**Pseudomonas aeruginosa Bifunctional glutamine synthetase adenylyltransferase/adenylyl-removing enzyme (glnE)**

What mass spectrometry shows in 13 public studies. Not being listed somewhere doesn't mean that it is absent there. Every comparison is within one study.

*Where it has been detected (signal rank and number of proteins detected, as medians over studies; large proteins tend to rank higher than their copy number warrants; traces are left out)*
- cultured cells; rank 1000 of 3100 (10 studies, middle half 860 to 1500)
- cultured cells (Pseudomonas aeruginosa with Pseudomonas phage phiKZ); rank 1100 of 3000 (2 studies, 820 to 1400)
- cultured cells (Pseudomonas aeruginosa with Pseudomonas phage WCHPA-P1); rank 1300 of 3400 (1 study)
- pellicle biofilm; rank 1200 of 1800 (1 study)

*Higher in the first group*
- nutrient-replete growth vs 48 h nitrogen starvation, in Pseudomonas aeruginosa UCBPP-PA14 cells in MOPS minimal medium: 1.7-fold (n=4)